hexim1 Protein HEXIM1 in Danio rerio

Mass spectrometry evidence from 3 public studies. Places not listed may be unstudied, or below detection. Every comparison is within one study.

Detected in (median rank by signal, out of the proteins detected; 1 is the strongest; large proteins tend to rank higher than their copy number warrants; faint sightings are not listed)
* embryo; #2700 of 7700 (1 study)
* larval trunk; #2500 of 5700 (1 study)
* PAC2 cells; #3300 of 6400 (1 study)